## CELE_Y76B12C.3 (Selenoprotein F), Caenorhabditis elegans [Q9N4C6]

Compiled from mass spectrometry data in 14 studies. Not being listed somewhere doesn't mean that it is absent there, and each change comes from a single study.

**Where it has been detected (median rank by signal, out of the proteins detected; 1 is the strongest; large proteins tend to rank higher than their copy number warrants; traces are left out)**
  whole body — #1600 of 5100 (4 studies, 1100 to 1900)
  whole organism — #2100 of 4000 (4 studies, 1300 to 2400)
  larva — #2000 of 3300 (1 study)
  whole animal — #3300 of 5000 (3 studies, 1800 to 3500)
  young adult — #3500 of 5400 (1 study)

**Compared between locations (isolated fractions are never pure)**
  gonad vs intestine, tissue pooled from five worms [Caenorhabditis elegans]: quantified only in intestine, 5 worms (n=4)